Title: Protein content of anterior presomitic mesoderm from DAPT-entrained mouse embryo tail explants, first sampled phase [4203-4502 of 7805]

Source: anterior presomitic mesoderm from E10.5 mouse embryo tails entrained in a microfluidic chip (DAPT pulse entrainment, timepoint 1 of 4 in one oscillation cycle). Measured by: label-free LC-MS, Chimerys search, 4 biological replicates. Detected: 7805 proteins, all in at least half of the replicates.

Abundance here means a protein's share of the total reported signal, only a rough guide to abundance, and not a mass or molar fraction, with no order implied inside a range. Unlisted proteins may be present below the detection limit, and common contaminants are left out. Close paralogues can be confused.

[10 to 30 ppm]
  2410002F23Rik (RIKEN cDNA 2410002F23 gene)
  A0A0A0U6W1 (Envelope protein)
  Abcb10 (ATP-binding cassette sub-family B member 10, mitochondrial)
  Abhd16a (Phosphatidylserine lipase ABHD16A)
  Abi2 (Abi2 protein)
  Acp2 (Lysosomal acid phosphatase)
  Acsl1 (Long-chain-fatty-acid--CoA ligase 1)
  Adat1 (tRNA-specific adenosine deaminase 1)
  Afg3l1 (Mitochondrial inner membrane m-AAA protease component AFG3L1)
  Akt3 (Thymoma viral proto-oncogene 3)
  Ammecr1 (Nuclear protein AMMECR1)
  Amot (Angiomotin)
  Ankrd13a (Ankyrin repeat domain-containing protein 13A)
  Apoo (MICOS complex subunit Mic26)
  Appbp2 (Amyloid protein-binding protein 2)
  Arl6 (ADP-ribosylation factor-like protein 6)
  Arpc5 (Actin-related protein 2/3 complex subunit 5)
  Arxes1 (Adipocyte-related X-chromosome expressed sequence 1)
  Asap1 (Arf-GAP with SH3 domain, ANK repeat and PH domain-containing protein 1)
  Atp11c (Phospholipid-transporting ATPase)
  Atpaf1 (ATP synthase mitochondrial F1 complex assembly factor 1)
  Babam2 (BRISC and BRCA1-A complex member 2)
  Bcar1 (Putative uncharacterized protein)
  Bend3 (BEN domain-containing protein 3)
  Brd8 (Bromodomain-containing protein 8)
  Cactin (Splicing factor Cactin)
  Calcoco1 (Calcium-binding and coiled-coil domain-containing protein 1)
  Carhsp1 (Putative uncharacterized protein)
  Casp2 (Caspase-2)
  Ccdc90b (Coiled-coil domain-containing protein 90B, mitochondrial)
  Ccnt2 (Putative uncharacterized protein)
  Cdc45 (Cell division cycle 45 homolog (S. cerevisiae)-like)
  Cdca5 (Sororin)
  Cdipt (CDP-diacylglycerol--inositol 3-phosphatidyltransferase)
  Celsr1 (Cadherin EGF LAG seven-pass G-type receptor 1)
  Chek2 (Serine/threonine-protein kinase Chk2)
  Chm (Rab proteins geranylgeranyltransferase component A 1)
  Chmp7 (Charged multivesicular body protein 7)
  Chn1 (N-chimaerin)
  Ciao2b (Cytosolic iron-sulfur assembly component 2B)
  Clspn (Claspin)
  Clu (Clusterin)
  Cmc2 (COX assembly mitochondrial protein 2 homolog)
  Cog6 (Conserved oligomeric Golgi complex subunit 6)
  Col5a1 (Collagen, type V, alpha 1)
  Crat (Carnitine O-acetyltransferase)
  Cript (Cysteine-rich PDZ-binding protein)
  Csnk1d (Casein kinase I isoform delta)
  Cybc1 (Cytochrome b-245 chaperone 1)
  Dapk3 (Death-associated kinase 3, isoform CRA_a)
  Dcp2 (Putative uncharacterized protein)
  Ddr1 (Receptor-like tyrosine kinase)
  Ddx28 (Probable ATP-dependent RNA helicase DDX28)
  Derpc (Decreased expression in renal and prostate cancer protein)
  Dhrs7b (Dehydrogenase/reductase SDR family member 7B)
  Dnajc24 (DnaJ homolog subfamily C member 24)
  Dnmt3b (DNA cytosine methyltransferase 3b6)
  Dpcd (Protein DPCD)
  Dph5 (Diphthine methyl ester synthase)
  Dph6 (Diphthine--ammonia ligase)
  Dst (Dystonin)
  Dusp3 (Dual-specificity protein phosphatase 3)
  Dxo (DOM-3 homolog Z (C. elegans), isoform CRA_a)
  Ears2 (Nondiscriminating glutamyl-tRNA synthetase EARS2, mitochondrial)
  Eef1akmt2 (EEF1A lysine methyltransferase 2)
  Eif2ak4 (eIF-2-alpha kinase GCN2)
  Eipr1 (EARP and GARP complex-interacting protein 1)
  Endod1 (MKIAA0830 protein)
  Engase (Cytosolic endo-beta-N-acetylglucosaminidase)
  Epdr1 (Mammalian ependymin-related protein 1)
  Ercc3 (General transcription and DNA repair factor IIH helicase/translocase subunit XPB)
  Erlin1 (Erlin-1)
  Etv6 (Transcription factor ETV6)
  Fadd (FAS-associated death domain protein)
  Fam76b (Protein FAM76B)
  Fgd1 (FYVE, RhoGEF and PH domain-containing protein 1)
  Fkbp11 (Peptidyl-prolyl cis-trans isomerase FKBP11)
  Foxred1 (FAD-dependent oxidoreductase domain-containing protein 1)
  Fxn (Frataxin)
  Gabpb1 (GA-binding protein subunit beta-1)
  Gabpb2 (GA-binding protein subunit beta-2)
  Galnt2 (Polypeptide N-acetylgalactosaminyltransferase)
  Gcfc2 (Intron Large complex component GCFC2)
  Gemin2 (Gem-associated protein 2)
  Gnai1 (Guanine nucleotide-binding protein G(i) subunit alpha-1)
  Gopc (Golgi-associated PDZ and coiled-coil motif-containing protein)
  Gpn1 (GPN-loop GTPase 1)
  Grb7 (Growth factor receptor-bound protein 7)
  Gsn (Gelsolin, isoform CRA_c)
  Gtf2a2 (Transcription initiation factor IIA subunit 2)
  Hagh (Hydroxyacyl glutathione hydrolase)
  Heca (Hdc homolog, cell cycle regulator)
  Hif1an (Hypoxia-inducible factor 1-alpha inhibitor)
  Hint2 (Histidine triad nucleotide binding protein 2)
  Hmgcr (3-hydroxy-3-methylglutaryl-coenzyme A reductase)
  Hmox1 (Heme oxygenase 1)
  Homer1 (Homer protein homolog 1)
  Hspa4l (Heat shock 70 kDa protein 4L)
  Ifitm1 (Interferon-induced transmembrane protein 1)
  Igsf9 (Protein turtle homolog A)
  Iqsec1 (IQ motif and SEC7 domain-containing protein 1)
  Itm2c (Integral membrane protein 2C)
  Kank2 (KN motif and ankyrin repeat domain-containing protein 2)
  Kgd4 (Alpha-ketoglutarate dehydrogenase component 4)
  Kif14 (Kif14 protein)
  Kif7 (Kinesin-like protein KIF7)
  Klhdc2 (Kelch domain-containing protein 2)
  Klhl11 (Kelch-like 11 (Drosophila))
  Kyat3 (Kynurenine--oxoglutarate transaminase 3)
  Lamc2 (Laminin subunit gamma-2)
  Lamtor1 (Ragulator complex protein LAMTOR1)
  Lrp2 (Low-density lipoprotein receptor-related protein 2)
  Lrrc57 (Putative uncharacterized protein)
  Lrrc58 (Leucine-rich repeat-containing protein 58)
  Man1a (Mannosidase 1, alpha)
  Man2c1 (Alpha-mannosidase)
  Map2k3 (Putative uncharacterized protein)
  Map3k20 (Mitogen-activated protein kinase kinase kinase 20)
  Map3k3 (Mitogen-activated protein kinase kinase kinase 3)
  Med15 (Mediator of RNA polymerase II transcription subunit 15)
  Meis1 (Homeobox protein Meis1)
  Mettl4 (N(6)-adenine-specific methyltransferase METTL4)
  mKIAA0531 (Kinesin-like protein)
  Mpp2 (MAGUK p55 subfamily member 2)
  Mrgbp (MRG/MORF4L-binding protein)
  Mrpl23 (Large ribosomal subunit protein uL23m)
  Mrps10 (28S ribosomal protein S10, mitochondrial)
  Mrps24 (Small ribosomal subunit protein uS3m)
  Msl1 (Male-specific lethal 1 homolog)
  Myl9 (Myosin regulatory light polypeptide 9)
  Naga (Putative uncharacterized protein)
  Ncaph2 (Condensin-2 complex subunit H2)
  Ndrg2 (Protein NDRG2)
  Neurl4 (Neuralized-like protein 4)
  Nin (Ninein)
  Nkd2 (Protein naked cuticle homolog 2)
  Nktr (NK-tumor recognition protein)
  Npc1 (NPC intracellular cholesterol transporter 1)
  Ocrl (Inositol polyphosphate 5-phosphatase OCRL)
  Orc5 (Origin recognition complex subunit 5)
  Ovca2 (Esterase OVCA2)
  Oxnad1 (Oxidoreductase NAD-binding domain-containing protein 1)
  P4ha2 (Procollagen-proline, 2-oxoglutarate 4-dioxygenase (Proline 4-hydroxylase), alpha II polypeptide, isoform CRA_f)
  Pacsin3 (Protein kinase C and casein kinase substrate in neurons 3, isoform CRA_a)
  Pan2 (PAN2-PAN3 deadenylation complex catalytic subunit Pan2)
  Pbx1 (Pre-B-cell leukemia transcription factor 1)
  Pcif1 (Putative uncharacterized protein)
  Pde4d (Phosphodiesterase)
  Pde6d (Retinal rod rhodopsin-sensitive cGMP 3',5'-cyclic phosphodiesterase subunit delta)
  Pecam1 (Platelet endothelial cell adhesion molecule)
  Pecr (Peroxisomal trans-2-enoyl-CoA reductase)
  Phrf1 (PHD and RING finger domain-containing protein 1)
  Pi4kb (Phosphatidylinositol 4-kinase beta)
  Pip4k2c (Phosphatidylinositol 5-phosphate 4-kinase type-2 gamma)
  Pithd1 (PITH domain-containing protein 1)
  Pkn1 (Serine/threonine-protein kinase N1)
  Plscr3 (Phospholipid scramblase)
  Plxna2 (Plexin-A2)
  Poc1a (POC1 centriolar protein homolog A)
  Poglut3 (Protein O-glucosyltransferase 3)
  Polr3d (DNA-directed RNA polymerase III subunit RPC4)
  Polr3f (Putative uncharacterized protein)
  Pon3 (Serum paraoxonase/lactonase 3)
  Ppil3 (Peptidyl-prolyl cis-trans isomerase-like 3)
  Ppp1r12c (Protein phosphatase 1 regulatory subunit 12C)
  Ppt2 (Lysosomal thioesterase PPT2)
  Ptcd1 (Pentatricopeptide repeat-containing protein 1, mitochondrial)
  Pura (Transcriptional activator protein Pur-alpha)
  Q5XFZ0 (UPF0711 protein C18orf21 homolog)
  Q8C9M6 (Large ribosomal subunit protein bL33m)
  Q922M7 (Ashwin)
  Rabl2 (Rab-like protein 2A)
  Rad51 (DNA repair protein RAD51 homolog 1)
  Ralgapa1 (Ral GTPase-activating protein subunit alpha-1)
  Rictor (Rapamycin-insensitive companion of mTOR)
  Rpusd4 (Pseudouridylate synthase RPUSD4, mitochondrial)
  Rufy3 (Protein RUFY3)
  Rybp (RING1 and YY1-binding protein)
  Scfd2 (Putative uncharacterized protein)
  Scnm1 (Sodium channel modifier 1)
  Sdc2 (Syndecan-2)
  Septin3 (Neuronal-specific septin-3)
  Sh2b1 (SH2B adapter protein 1)
  Sh3kbp1 (SH3 domain-containing kinase-binding protein 1)
  Shroom2 (Protein Shroom2)
  Sin3b (Putative uncharacterized protein)
  Sipa1 (Signal-induced proliferation-associated protein 1)
  Sirt2 (NAD-dependent protein deacetylase sirtuin-2)
  Slc25a20 (Solute carrier family 25 (Mitochondrial carnitine/acylcarnitine translocase), member 20)
  Slc25a51 (Solute carrier family 25 member 51)
  Slc38a2 (Sodium-coupled neutral amino acid symporter 2)
  Slfn9 (Schlafen family member 9)
  Smyd3 (Histone-lysine N-methyltransferase)
  Snupn (Snurportin-1)
  Snx4 (Sorting nexin-4)
  Soat1 (O-acyltransferase)
  Srpk2 (SRSF protein kinase 2)
  Ssbp3 (Single-stranded DNA-binding protein 3)
  Ssr3 (Putative uncharacterized protein)
  Stat3 (Signal transducer and activator of transcription 3)
  Stx18 (Syntaxin-18)
  Syvn1 (E3 ubiquitin-protein ligase synoviolin)
  Taf1 (Transcription initiation factor TFIID subunit)
  Taf5 (Transcription initiation factor TFIID subunit 5)
  Tbpl1 (TATA box-binding protein-like 1)
  Tcaf2 (TRPM8 channel-associated factor 2)
  Tdg (G/T mismatch-specific thymine DNA glycosylase)
  Terf1 (Telomeric repeat-binding factor 1)
  Tfap4 (Activator protein 4)
  Tfb1m (Dimethyladenosine transferase 1, mitochondrial)
  Thg1l (Probable tRNA(His) guanylyltransferase)
  Tk1 (Thymidine kinase)
  Tmed3 (Transmembrane emp24 domain-containing protein 3)
  Tmem131l (Transmembrane protein 131-like)
  Tmem231 (Transmembrane protein 231)
  Tnc (Tenascin)
  Tom1 (Putative uncharacterized protein)
  Tomm6 (Mitochondrial import receptor subunit TOM6 homolog)
  Tonsl (Nuclear factor of kappa light polypeptide gene enhancer in B-cells inhibitor-like 2)
  Trappc11 (Trafficking protein particle complex subunit 11)
  Trim25 (E3 ubiquitin/ISG15 ligase TRIM25)
  Trim71 (E3 ubiquitin-protein ligase TRIM71)
  Ttc21b (Tetratricopeptide repeat protein 21B)
  Tubb4a (Tubulin beta-4A chain)
  Ubap1 (Ubiquitin-associated protein 1)
  Ubxn6 (UBX domain-containing protein 6)
  Uevld (Ubiquitin-conjugating enzyme E2 variant 3)
  Uqcc1 (Ubiquinol-cytochrome c reductase complex assembly factor 1)
  Uros (Putative uncharacterized protein)
  Vipas39 (Spermatogenesis-defective protein 39 homolog)
  Wipf2 (WAS/WASL-interacting protein family member 2)
  Wwc2 (Protein WWC2)
  Yeats4 (YEATS domain-containing protein 4)
  Ythdc2 (3'-5' RNA helicase YTHDC2)
  Zc4h2 (Zinc finger C4H2 domain-containing protein)
  Zeb2 (Zinc finger E-box-binding homeobox 2)
  Zfp37 (Zinc finger protein 37)
  Zfp384 (Zfp384 protein)
  Zgpat (Zinc finger CCCH-type with G patch domain-containing protein)
  Znf281 (Zinc finger protein 281)
  Znf318 (Zinc finger protein 318)
  Znf768 (Zinc finger protein 768)

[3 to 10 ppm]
  Acbd6 (Acyl-Coenzyme A binding domain containing 6)
  Acsl5 (Putative uncharacterized protein)
  Actr8 (Actin-related protein 8)
  Ada (Ada protein)
  Alkbh8 (tRNA (carboxymethyluridine(34)-5-O)-methyltransferase ALKBH8)
  Ankzf1 (Ankyrin repeat and zinc finger domain-containing protein 1)
  Ap4m1 (Putative uncharacterized protein)
  Arrb2 (Arrestin, beta 2)
  Atxn3 (Ataxin 3)
  Bak1 (Bcl-2 homologous antagonist/killer)
  Baz2b (Bromodomain adjacent to zinc finger domain protein 2B)
  Cc2d1a (Coiled-coil and C2 domain-containing protein 1A)
  Ccnd1 (G1/S-specific cyclin-D1)
  Cenpa (Histone H3-like centromeric protein A)
  Cenpc (Centromere protein C)
  Cr1l (Complement component receptor 1-like protein)
  Dohh (Deoxyhypusine hydroxylase)
  Gclc (Glutamate-cysteine ligase, catalytic subunit, isoform CRA_c)
  Hexa (Beta-hexosaminidase subunit alpha)
  Lactb2 (Endoribonuclease LACTB2)
  Lclat1 (Lclat1 protein)
  Lmo2 (Rhombotin-2)
  Lrp6 (Low-density lipoprotein receptor-related protein)
  Med29 (Mediator of RNA polymerase II transcription subunit 29)
  Med4 (Mediator of RNA polymerase II transcription subunit 4)
  Med8 (Mediator of RNA polymerase II transcription subunit 8)
  Minpp1 (Multiple inositol polyphosphate phosphatase 1)
  Mrpl20 (Large ribosomal subunit protein bL20m)
  Ncs1 (Neuronal calcium sensor 1)
  Nsmce4a (MCG1618, isoform CRA_c)
  Nuf2 (Kinetochore protein Nuf2)
  Pcbd2 (Pterin-4-alpha-carbinolamine dehydratase 2)
  Pcgf2 (Polycomb group RING finger protein 2)
  Pdk1 ([Pyruvate dehydrogenase (acetyl-transferring)] kinase isozyme 1, mitochondrial)
  Polr1f (TWIST neighbor)
  Prpsap2 (Putative uncharacterized protein)
  Q5EBG8 (Uncharacterized protein C1orf50 homolog)
  Qsox2 (Sulfhydryl oxidase 2)
  Rere (Arginine-glutamic acid dipeptide repeats protein)
  Rhoc (Rho-related GTP-binding protein RhoC)
  S100a13 (Protein S100-A13)
  Scd2 (Stearoyl-CoA desaturase 2)
  Sec24d (Sec24 related gene family, member D (S. cerevisiae))
  Sirt6 (NAD-dependent protein deacylase sirtuin-6)
  Tdp2 (Tyrosyl-DNA phosphodiesterase 2)
  Terf2ip (Telomeric repeat-binding factor 2-interacting protein 1)
  Tle5 (TLE family member 5)
  Tmem14c (Transmembrane protein 14C)
  Tnrc6a (Trinucleotide repeat-containing gene 6A protein)
  Tp63 (Tumor protein 63)
  Traf6 (TNF receptor-associated factor 6)
  Trappc4 (Putative uncharacterized protein)
  Tsen15 (tRNA-splicing endonuclease subunit SEN15)
  Ubac2 (Ubiquitin-associated domain-containing protein 2)
  Uck2 (Uridine kinase)
  Vti1b (Vesicle transport through interaction with t-SNAREs 1B homolog)
  Zbtb34 (MKIAA1993 protein)
  Zic3 (Zinc finger protein ZIC 3)